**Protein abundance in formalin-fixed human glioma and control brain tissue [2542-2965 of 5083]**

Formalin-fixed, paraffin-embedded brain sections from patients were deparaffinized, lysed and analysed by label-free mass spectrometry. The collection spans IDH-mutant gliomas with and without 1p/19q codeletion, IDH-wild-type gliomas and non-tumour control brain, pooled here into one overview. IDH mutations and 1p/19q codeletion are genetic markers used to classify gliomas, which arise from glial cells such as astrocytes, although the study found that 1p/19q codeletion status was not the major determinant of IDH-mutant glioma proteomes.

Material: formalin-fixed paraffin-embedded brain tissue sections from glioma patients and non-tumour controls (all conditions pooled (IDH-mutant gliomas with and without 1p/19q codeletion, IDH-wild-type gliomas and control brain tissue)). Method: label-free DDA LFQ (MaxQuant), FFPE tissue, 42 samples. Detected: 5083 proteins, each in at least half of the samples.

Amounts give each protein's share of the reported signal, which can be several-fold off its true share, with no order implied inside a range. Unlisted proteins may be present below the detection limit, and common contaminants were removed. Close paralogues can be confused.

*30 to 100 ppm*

| gene | protein |
| --- | --- |
| ADO | 2-aminoethanethiol dioxygenase |
| ANKS1B | Ankyrin repeat and sterile alpha motif domain-containing protein 1B |
| ARMC1 | Armadillo repeat-containing protein 1 |
| BCAS3 | BCAS3 microtubule associated cell migration factor |
| CD81 | CD81 antigen |
| CRTAP | Cartilage-associated protein |
| CTPS2 | CTP synthase 2 |
| DARS2 | Aspartate--tRNA ligase, mitochondrial |
| DHTKD1 | 2-oxoadipate dehydrogenase complex component E1 |
| DLG3 | Disks large homolog 3 |
| DPY30 | Protein dpy-30 homolog |
| ERBIN | Erbin |
| FAF1 | FAS-associated factor 1 |
| FTO | Alpha-ketoglutarate-dependent dioxygenase FTO |
| GABBR1 | Gamma-aminobutyric acid type B receptor subunit 1 |
| GABBR2 | Gamma-aminobutyric acid type B receptor subunit 2 |
| GBF1 | Golgi-specific brefeldin A-resistance guanine nucleotide exchange factor 1 |
| KLC4 | Kinesin light chain 4 |
| LAMA2 | Laminin subunit alpha-2 |
| MACROD1 | ADP-ribose glycohydrolase MACROD1 |
| MGST1 | Microsomal glutathione S-transferase 1 |
| MLF2 | Myeloid leukemia factor 2 |
| MT-ND5 | NADH-ubiquinone oxidoreductase chain 5 |
| NDUFB1 | NADH dehydrogenase [ubiquinone] 1 beta subcomplex subunit 1 |
| NOVA2 | RNA-binding protein Nova-2 |
| NSUN2 | RNA cytosine C(5)-methyltransferase NSUN2 |
| NUDT4 | Diphosphoinositol polyphosphate phosphohydrolase 2 |
| OPHN1 | Oligophrenin-1 |
| POLDIP3 | Polymerase delta-interacting protein 3 |
| PPOX | Protoporphyrinogen oxidase |
| PPP6C | Serine/threonine-protein phosphatase 6 catalytic subunit |
| PTP4A2 | Protein tyrosine phosphatase type IVA 2 |
| RAB4A | Ras-related protein Rab-4A |
| RBM12 | RNA-binding protein 12 |
| RBM8A | RNA-binding protein 8A |
| RCC1 | Regulator of chromosome condensation |
| RP2 | Protein XRP2 |
| RRAGC | Ras-related GTP-binding protein C |
| SH3BGRL2 | SH3 domain-binding glutamic acid-rich-like protein 2 |
| SH3KBP1 | SH3 domain-containing kinase-binding protein 1 |
| SNX17 | Sorting nexin-17 |
| STK24 | Serine/threonine-protein kinase 24 |
| TMEM11 | Transmembrane protein 11, mitochondrial |
| UFSP2 | Ufm1-specific protease 2 |
| UGDH | UDP-glucose 6-dehydrogenase |
| USP39 | Ubiquitin carboxyl-terminal hydrolase 39 |
| WDR82 | WD repeat-containing protein 82 |
| WIPF2 | WAS/WASL-interacting protein family member 2 |

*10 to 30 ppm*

| gene name | description |
| --- | --- |
| A6NM71 | PRA1 family protein |
| AAMDC | Mth938 domain-containing protein |
| ABCA2 | ATP-binding cassette sub-family A member 2 |
| ABCF3 | ATP-binding cassette sub-family F member 3 |
| ACBD3 | Golgi resident protein GCP60 |
| ACBD7 | Acyl-CoA-binding domain-containing protein 7 |
| ACP2 | Lysosomal acid phosphatase |
| ACYP1 | Acylphosphatase-1 |
| ADAM23 | Disintegrin and metalloproteinase domain-containing protein 23 |
| ADCY2 | Adenylate cyclase type 2 |
| ADGRL1 | Adhesion G protein-coupled receptor L1 |
| ADNP | Activity-dependent neuroprotector homeobox protein |
| ADRM1 | Proteasomal ubiquitin receptor ADRM1 |
| AGO3 | Protein argonaute-3 |
| AGPAT1 | 1-acyl-sn-glycerol-3-phosphate acyltransferase alpha |
| AGPAT3 | 1-acyl-sn-glycerol-3-phosphate acyltransferase gamma |
| AIDA | Axin interactor, dorsalization-associated protein |
| AKR1C3 | Aldo-keto reductase family 1 member C3 |
| AKT1 | RAC-alpha serine/threonine-protein kinase |
| ALDH16A1 | Aldehyde dehydrogenase family 16 member A1 |
| AMPD3 | AMP deaminase 3 |
| AP3M2 | AP-3 complex subunit mu-2 |
| APOC3 | Apolipoprotein C-III |
| APOO | MICOS complex subunit MIC26 |
| ARAP1 | Arf-GAP with Rho-GAP domain, ANK repeat and PH domain-containing protein 1 |
| ARFIP2 | Arfaptin-2 |
| ARHGAP44 | Rho GTPase-activating protein 44 |
| ARHGEF12 | Rho guanine nucleotide exchange factor 12 |
| ARHGEF6 | Rho guanine nucleotide exchange factor 6 |
| ARL1 | ADP-ribosylation factor-like protein 1 |
| ARL2 | ADP-ribosylation factor-like protein 2 |
| ARMCX3 | Armadillo repeat-containing X-linked protein 3 |
| ARMT1 | Damage-control phosphatase ARMT1 |
| ARPIN | Arpin |
| ATP5IF1 | ATPase inhibitor, mitochondrial |
| ATP6AP2 | Renin receptor |
| ATPAF1 | ATP synthase mitochondrial F1 complex assembly factor 1 |
| B4GAT1 | Beta-1,4-glucuronyltransferase 1 |
| BCAM | Basal cell adhesion molecule |
| BCAP29 | B-cell receptor-associated protein 29 |
| BSCL2 | Seipin |
| BZW2 | eIF5-mimic protein 1 |
| C1QA | Complement C1q subcomponent subunit A |
| C2CD5 | C2 domain-containing protein 5 |
| C4BPA | C4b-binding protein alpha chain |
| C5 | Complement C5 |
| C9 | Complement component C9 |
| CAMKK2 | Calcium/calmodulin-dependent protein kinase kinase 2 |
| CCDC158 | Coiled-coil domain-containing protein 158 |
| CCNY | Cyclin-Y |
| CCS | Copper chaperone for superoxide dismutase |
| CD14 | Monocyte differentiation antigen CD14 |
| CDIPT | CDP-diacylglycerol--inositol 3-phosphatidyltransferase |
| CDK11B | Cyclin-dependent kinase 11B |
| CHCHD2/CHCHD2P9 | Coiled-coil-helix-coiled-coil-helix domain-containing protein 2 |
| CHMP1B | Charged multivesicular body protein 1b |
| CHMP3 | Charged multivesicular body protein 3 |
| CHP1 | Calcineurin B homologous protein 1 |
| CIAPIN1 | Anamorsin |
| CLCC1 | Chloride channel CLIC-like protein 1 |
| CLUH | Clustered mitochondria protein homolog |
| CLVS2 | Clavesin-2 |
| COPG2 | Coatomer subunit gamma-2 |
| COPZ1 | Coatomer subunit zeta-1 |
| COQ8A | Atypical kinase COQ8A, mitochondrial |
| COQ9 | Ubiquinone biosynthesis protein COQ9, mitochondrial |
| COX6A1 | Cytochrome c oxidase subunit 6A1, mitochondrial |
| CPVL | Probable serine carboxypeptidase CPVL |
| CSNK1A1 | Casein kinase I isoform alpha |
| CSNK1D | Casein kinase I isoform delta |
| CSTF2 | Cleavage stimulation factor subunit 2 |
| CYB5R2 | NADH-cytochrome b5 reductase 2 |
| CYBB | NADPH oxidase 2 |
| CYBRD1 | Plasma membrane ascorbate-dependent reductase CYBRD1 |
| DCUN1D1 | DCN1-like protein 1 |
| DDHD2 | Triacylglycerol hydrolase DDHD2 |
| DDI2 | Protein DDI1 homolog 2 |
| DENND1A | DENN domain-containing protein 1A |
| DENR | Density-regulated protein |
| DGKB | Diacylglycerol kinase beta |
| DHRS4 | Dehydrogenase/reductase SDR family member 4 |
| DMWD | Dystrophia myotonica WD repeat-containing protein |
| DNAJA3 | DnaJ homolog subfamily A member 3, mitochondrial |
| DNAJB11 | DnaJ homolog subfamily B member 11 |
| DNAJC7 | DnaJ homolog subfamily C member 7 |
| DNAJC8 | DnaJ homolog subfamily C member 8 |
| EEPD1 | Endonuclease/exonuclease/phosphatase family domain-containing protein 1 |
| EFCAB5 | EF-hand calcium-binding domain-containing protein 5 |
| EFR3B | Protein EFR3 homolog B |
| EGLN1 | Egl nine homolog 1 |
| EIF2A | Eukaryotic translation initiation factor 2A |
| EIF2B2 | Translation initiation factor eIF2B subunit beta |
| EIF2B4 | Translation initiation factor eIF2B subunit delta |
| EIF3K | Eukaryotic translation initiation factor 3 subunit K |
| EIF4G3 | Eukaryotic translation initiation factor 4 gamma 3 |
| EIPR1 | EARP and GARP complex-interacting protein 1 |
| ELP1 | Elongator complex protein 1 |
| ENC1 | Ectoderm-neural cortex protein 1 |
| EPHX2 | Bifunctional epoxide hydrolase 2 |
| EPN2 | Epsin-2 |
| ERC2 | ERC protein 2 |
| ETHE1 | Persulfide dioxygenase ETHE1, mitochondrial |
| EVL | Ena/VASP-like protein |
| EXOG | Nuclease EXOG, mitochondrial |
| FADS2 | Acyl-CoA 6-desaturase |
| FAM171A1 | Protein FAM171A1 |
| FBLN1 | Fibulin-1 |
| FBXL16 | F-box/LRR-repeat protein 16 |
| FCGBP | IgGFc-binding protein |
| FCSK | L-fucose kinase |
| FEN1 | Flap endonuclease 1 |
| FHIT | Bis(5'-adenosyl)-triphosphatase |
| FKBP15 | FK506-binding protein 15 |
| FMR1 | Fragile X messenger ribonucleoprotein 1 |
| FUNDC2 | FUN14 domain-containing protein 2 |
| GAMT | Guanidinoacetate N-methyltransferase |
| GAN | Gigaxonin |
| GAS7 | Growth arrest-specific protein 7 |
| GATD1 | Glutamine amidotransferase-like class 1 domain-containing protein 1 |
| GBA1 | Lysosomal acid glucosylceramidase |
| GCA | Grancalcin |
| GDPD1 | Lysophospholipase D GDPD1 |
| GLB1 | Beta-galactosidase |
| GLYR1 | Cytokine-like nuclear factor N-PAC |
| GM2A | Ganglioside GM2 activator |
| GMDS | GDP-mannose 4,6 dehydratase |
| GMPPA | Mannose-1-phosphate guanylyltransferase regulatory subunit alpha |
| GNG3 | Guanine nucleotide-binding protein G(I)/G(S)/G(O) subunit gamma-3 |
| GNPDA2 | Glucosamine-6-phosphate deaminase 2 |
| GOLIM4 | Golgi integral membrane protein 4 |
| GPR158 | Metabotropic glycine receptor |
| GPSM1 | G-protein-signaling modulator 1 |
| GRIN1 | Glutamate receptor ionotropic, NMDA 1 |
| GRK2 | Beta-adrenergic receptor kinase 1 |
| GRSF1 | G-rich sequence factor 1 |
| GSTZ1 | Maleylacetoacetate isomerase |
| GTF2H2C | GTF2H2 family member C |
| HBS1L | HBS1-like protein |
| HCLS1 | Hematopoietic lineage cell-specific protein |
| HDAC11 | Histone deacetylase 11 |
| HDAC6 | Protein deacetylase HDAC6 |
| HEBP2 | Heme-binding protein 2 |
| HEXA | Beta-hexosaminidase subunit alpha |
| HLA-B | HLA class I histocompatibility antigen, B alpha chain |
| HMBS | Porphobilinogen deaminase |
| HOOK3 | Protein Hook homolog 3 |
| HRAS | GTPase HRas |
| HSD17B11 | Estradiol 17-beta-dehydrogenase 11 |
| HSPA12B | Heat shock 70 kDa protein 12B |
| HSPA13 | Heat shock 70 kDa protein 13 |
| HTRA1 | Serine protease HTRA1 |
| HYCC2 | Hyccin 2 |
| IBA57 | Iron-sulfur cluster assembly factor IBA57, mitochondrial |
| IFIT3 | Interferon-induced protein with tetratricopeptide repeats 3 |
| IFIT5 | Interferon-induced protein with tetratricopeptide repeats 5 |
| IGBP1 | Immunoglobulin-binding protein 1 |
| IGF2BP3 | Insulin-like growth factor 2 mRNA-binding protein 3 |
| IL1RAP | Interleukin-1 receptor accessory protein |
| ISG15 | Ubiquitin-like protein ISG15 |
| ITCH | E3 ubiquitin-protein ligase Itchy homolog |
| ITGA6 | Integrin alpha-6 |
| ITGA7 | Integrin alpha-7 |
| ITPK1 | Inositol-tetrakisphosphate 1-kinase |
| ITPKB | Inositol-trisphosphate 3-kinase B |
| ITPR1 | Inositol 1,4,5-trisphosphate-gated calcium channel ITPR1 |
| JAM2 | Junctional adhesion molecule B |
| KCNA1 | Potassium voltage-gated channel subfamily A member 1 |
| KCTD16 | BTB/POZ domain-containing protein KCTD16 |
| KIAA1217 | Sickle tail protein homolog |
| KPNA3 | Importin subunit alpha-4 |
| L2HGDH | L-2-hydroxyglutarate dehydrogenase, mitochondrial |
| LACTB | Serine beta-lactamase-like protein LACTB, mitochondrial |
| LAMA4 | Laminin subunit alpha-4 |
| LBR | Delta(14)-sterol reductase LBR |
| LEMD2 | LEM domain-containing protein 2 |
| LSM14A | Protein LSM14 homolog A |
| LSM3 | U6 snRNA-associated Sm-like protein LSm3 |
| LSM8 | U6 snRNA-associated Sm-like protein LSm8 |
| LUM | Lumican |
| LYRM4 | LYR motif-containing protein 4 |
| LZIC | Protein LZIC |
| MAGED2 | Melanoma-associated antigen D2 |
| MAN2C1 | Alpha-mannosidase 2C1 |
| MAP7 | Ensconsin |
| MBNL1 | Muscleblind-like protein 1 |
| MOB1A | MOB kinase activator 1A |
| MPDZ | Multiple PDZ domain protein |
| MPP1 | 55 kDa erythrocyte membrane protein |
| MPRIP | Myosin phosphatase Rho interacting protein |
| MRE11 | Double-strand break repair protein MRE11 |
| MROH1 | Maestro heat-like repeat-containing protein family member 1 |
| MRPL13 | Large ribosomal subunit protein uL13m |
| MRPL37 | Large ribosomal subunit protein mL37 |
| MRPL46 | Large ribosomal subunit protein mL46 |
| MRPL47 | Large ribosomal subunit protein uL29m |
| MRPS27 | Small ribosomal subunit protein mS27 |
| MT-ND1 | NADH-ubiquinone oxidoreductase chain 1 |
| MT-ND4 | NADH-ubiquinone oxidoreductase chain 4 |
| MTMR1 | Phosphatidylinositol-3-phosphate phosphatase MTMR1 |
| MTMR2 | Phosphatidylinositol-3,5-bisphosphate 3-phosphatase MTMR2 |
| MTURN | Maturin |
| MVB12B | Multivesicular body subunit 12B |
| MVD | Diphosphomevalonate decarboxylase |
| MYBBP1A | Myb-binding protein 1A |
| NCKAP1L | Nck-associated protein 1-like |
| NCOA7 | Nuclear receptor coactivator 7 |
| NECAB2 | N-terminal EF-hand calcium-binding protein 2 |
| NEDD4L | E3 ubiquitin-protein ligase NEDD4-like |
| NEMF | Ribosome quality control complex subunit NEMF |
| NENF | Neudesin |
| NFIX | Nuclear factor 1 X-type |
| NLGN3 | Neuroligin-3 |
| NOLC1 | Nucleolar and coiled-body phosphoprotein 1 |
| NRXN3 | Neurexin-3 |
| NSDHL | Sterol-4-alpha-carboxylate 3-dehydrogenase, decarboxylating |
| NTRK2 | BDNF/NT-3 growth factors receptor |
| NUDCD2 | NudC domain-containing protein 2 |
| NUDT16 | U8 snoRNA-decapping enzyme |
| NUDT2 | Bis(5'-nucleosyl)-tetraphosphatase [asymmetrical] |
| NUP133 | Nuclear pore complex protein Nup133 |
| NUP160 | Nuclear pore complex protein Nup160 |
| NUP54 | Nucleoporin p54 |
| NUP98 | Nuclear pore complex protein Nup98-Nup96 |
| OCRL | Inositol polyphosphate 5-phosphatase OCRL |
| OGFR | Opioid growth factor receptor |
| OLFM1 | Noelin |
| OSBPL2 | Oxysterol-binding protein-related protein 2 |
| OSTF1 | Osteoclast-stimulating factor 1 |
| OTUD6B | Deubiquitinase OTUD6B |
| P4HA1 | Prolyl 4-hydroxylase subunit alpha-1 |
| PAIP1 | Polyadenylate-binding protein-interacting protein 1 |
| PAK3 | Serine/threonine-protein kinase PAK 3 |
| PAPSS1 | Bifunctional 3'-phosphoadenosine 5'-phosphosulfate synthase 1 |
| PAXX | Protein PAXX |
| PCDH9 | Protocadherin-9 |
| PCK2 | Phosphoenolpyruvate carboxykinase [GTP], mitochondrial |
| PCNP | PEST proteolytic signal-containing nuclear protein |
| PCYOX1L | Prenylcysteine oxidase 1-like |
| PCYT1A | Choline-phosphate cytidylyltransferase A |
| PDE1C | Dual specificity calcium/calmodulin-dependent 3',5'-cyclic nucleotide phosphodiesterase 1C |
| PDP1 | [Pyruvate dehydrogenase [acetyl-transferring]]-phosphatase 1, mitochondrial |
| PDPR | Pyruvate dehydrogenase phosphatase regulatory subunit, mitochondrial |
| PDYN | Proenkephalin-B |
| PEX5L | PEX5-related protein |
| PGP | Glycerol-3-phosphate phosphatase |
| PHKA1 | Phosphorylase b kinase regulatory subunit alpha, skeletal muscle isoform |
| PIGS | GPI-anchor transamidase component PIGS |
| PIK3R4 | Phosphoinositide 3-kinase regulatory subunit 4 |
| PLCB3 | 1-phosphatidylinositol 4,5-bisphosphate phosphodiesterase beta-3 |
| PLRG1 | Pleiotropic regulator 1 |
| POFUT1 | GDP-fucose protein O-fucosyltransferase 1 |
| POLDIP2 | Polymerase delta-interacting protein 2 |
| PPAT | Amidophosphoribosyltransferase |
| PPIH | Peptidyl-prolyl cis-trans isomerase H |
| PPM1G | Protein phosphatase 1G |
| PPP1CC | Serine/threonine-protein phosphatase PP1-gamma catalytic subunit |
| PPP1R12B | Protein phosphatase 1 regulatory subunit 12B |
| PPP1R14A | Protein phosphatase 1 regulatory subunit 14A |
| PPP2R5A | Serine/threonine-protein phosphatase 2A 56 kDa regulatory subunit alpha isoform |
| PPP2R5C | Serine/threonine-protein phosphatase 2A 56 kDa regulatory subunit gamma isoform |
| PPP6R2 | Serine/threonine-protein phosphatase 6 regulatory subunit 2 |
| PREB | Guanine nucleotide-exchange factor SEC12 |
| PRKCD | Protein kinase C delta type |
| PRPF31 | U4/U6 small nuclear ribonucleoprotein Prp31 |
| PRRC2C | Protein PRRC2C |
| PRUNE2 | Protein prune homolog 2 |
| PSMB9 | Proteasome subunit beta type-9 |
| PTPRE | Receptor-type tyrosine-protein phosphatase epsilon |
| PYCR3 | Pyrroline-5-carboxylate reductase 3 |
| QNG1 | Queuosine 5'-phosphate N-glycosylase/hydrolase |
| RAB22A | Ras-related protein Rab-22A |
| RAB9A | Ras-related protein Rab-9A |
| RAD50 | DNA repair protein RAD50 |
| RALGAPA1 | Ral GTPase-activating protein subunit alpha-1 |
| RAPGEF4 | Rap guanine nucleotide exchange factor 4 |
| RASA1 | Ras GTPase-activating protein 1 |
| RBBP9 | Serine hydrolase RBBP9 |
| RBM10 | RNA-binding protein 10 |
| RBM12B | RNA-binding protein 12B |
| RBSN | Rabenosyn-5 |
| RDH14 | Retinol dehydrogenase 14 |
| RGS6 | Regulator of G-protein signaling 6 |
| RIMS1 | Regulating synaptic membrane exocytosis protein 1 |
| RPRD1B | Regulation of nuclear pre-mRNA domain-containing protein 1B |
| RPTOR | Regulatory-associated protein of mTOR |
| RRM2B | Ribonucleoside-diphosphate reductase subunit M2 B |
| RTCA | RNA 3'-terminal phosphate cyclase |
| RUFY1 | RUN and FYVE domain-containing protein 1 |
| RUSF1 | RUS family member 1 |
| SBF2 | Myotubularin-related protein 13 |
| SEC16A | Protein transport protein Sec16A |
| SEC24A | Protein transport protein Sec24A |
| SEC63 | Translocation protein SEC63 homolog |
| SEL1L | Protein sel-1 homolog 1 |
| SEPHS1 | Selenide, water dikinase 1 |
| SERPINB9 | Serpin B9 |
| SEZ6L2 | Seizure 6-like protein 2 |
| SGPL1 | Sphingosine-1-phosphate lyase 1 |
| SGSM1 | Small G protein signaling modulator 1 |
| SGTB | Small glutamine-rich tetratricopeptide repeat-containing protein beta |
| SIAE | Sialate O-acetylesterase |
| SLC14A1 | Urea transporter 1 |
| SLC16A1 | Monocarboxylate transporter 1 |
| SLC16A2 | Monocarboxylate transporter 8 |
| SLC25A20 | Mitochondrial carnitine/acylcarnitine carrier protein |
| SLC25A24 | Mitochondrial adenyl nucleotide antiporter SLC25A24 |
| SLC25A46 | Mitochondrial outer membrane protein SLC25A46 |
| SLC30A3 | Probable proton-coupled zinc antiporter SLC30A3 |
| SLC4A10 | Sodium-driven chloride bicarbonate exchanger |
| SLC7A14 | Solute carrier family 7 member 14 |
| SMAP2 | Stromal membrane-associated protein 2 |
| SMARCA4 | SWI/SNF-related matrix-associated actin-dependent regulator of chromatin subfamily A member 4 |
| SMU1 | WD40 repeat-containing protein SMU1 |
| SNAP29 | Synaptosomal-associated protein 29 |
| SNRNP40 | U5 small nuclear ribonucleoprotein 40 kDa protein |
| SNRPG/SNRPGP15 | Small nuclear ribonucleoprotein G |
| SNX9 | Sorting nexin-9 |
| SPATA20 | Spermatogenesis-associated protein 20 |
| SPRYD4 | SPRY domain-containing protein 4 |
| SRSF6 | Serine/arginine-rich splicing factor 6 |
| SSR1 | Translocon-associated protein subunit alpha |
| STAT5B | Signal transducer and activator of transcription 5B |
| STK38L | Serine/threonine-protein kinase 38-like |
| STRN3 | Striatin-3 |
| STT3B | Dolichyl-diphosphooligosaccharide--protein glycosyltransferase subunit STT3B |
| STUM | Protein stum homolog |
| STXBP5L | Syntaxin-binding protein 5-like |
| SULT4A1 | Sulfotransferase 4A1 |
| SURF1 | Surfeit locus protein 1 |
| SVIP | Small VCP/p97-interacting protein |
| TANC2 | Protein TANC2 |
| TBC1D5 | TBC1 domain family member 5 |
| TBK1 | Serine/threonine-protein kinase TBK1 |
| TERF2IP | Telomeric repeat-binding factor 2-interacting protein 1 |
| THYN1 | Thymocyte nuclear protein 1 |
| TIMM10 | Mitochondrial import inner membrane translocase subunit Tim10 |
| TIMM8A | Mitochondrial import inner membrane translocase subunit Tim8 A |
| TMED4 | Transmembrane emp24 domain-containing protein 4 |
| TMEM214 | Transmembrane protein 214 |
| TP53I3 | Quinone oxidoreductase PIG3 |
| TPM2 | Tropomyosin beta chain |
| TPRG1L | Tumor protein p63-regulated gene 1-like protein |
| TRAPPC4 | Trafficking protein particle complex subunit 4 |
| TRAPPC9 | Trafficking protein particle complex subunit 9 |
| TRMT10C | tRNA methyltransferase 10 homolog C |
| TRMT112 | Multifunctional methyltransferase subunit TRM112-like protein |
| TRNT1 | CCA tRNA nucleotidyltransferase 1, mitochondrial |
| TTC1 | Tetratricopeptide repeat protein 1 |
| TXNDC12 | Thioredoxin domain-containing protein 12 |
| U2AF1 | Splicing factor U2AF 35 kDa subunit |
| UAP1L1 | UDP-N-acetylhexosamine pyrophosphorylase-like protein 1 |
| UBLCP1 | Ubiquitin-like domain-containing CTD phosphatase 1 |
| UBTF | Nucleolar transcription factor 1 |
| UNC13A | Protein unc-13 homolog A |
| USP10 | Ubiquitin carboxyl-terminal hydrolase 10 |
| USP11 | Ubiquitin carboxyl-terminal hydrolase 11 |
| USP24 | Ubiquitin carboxyl-terminal hydrolase 24 |
| VAMP1 | Vesicle-associated membrane protein 1 |
| VASP | Vasodilator-stimulated phosphoprotein |
| VPS25 | Vacuolar protein-sorting-associated protein 25 |
| VPS33B | Vacuolar protein sorting-associated protein 33B |
| VPS41 | Vacuolar protein sorting-associated protein 41 homolog |
| VPS8 | Vacuolar protein sorting-associated protein 8 homolog |
| VWA1 | von Willebrand factor A domain-containing protein 1 |
| VWA8 | von Willebrand factor A domain-containing protein 8 |
| WDFY1 | WD repeat and FYVE domain-containing protein 1 |
| WDFY3 | WD repeat and FYVE domain-containing protein 3 |
| WDR81 | WD repeat-containing protein 81 |
| WIPI2 | WD repeat domain phosphoinositide-interacting protein 2 |
| WNK2 | Serine/threonine-protein kinase WNK2 |
| XRN2 | 5'-3' exoribonuclease 2 |
| YES1 | Tyrosine-protein kinase Yes |
| YLPM1 | YLP motif-containing protein 1 |
| ZC2HC1A | Zinc finger C2HC domain-containing protein 1A |
| ZFR | Zinc finger RNA-binding protein |
| ZNF207 | BUB3-interacting and GLEBS motif-containing protein ZNF207 |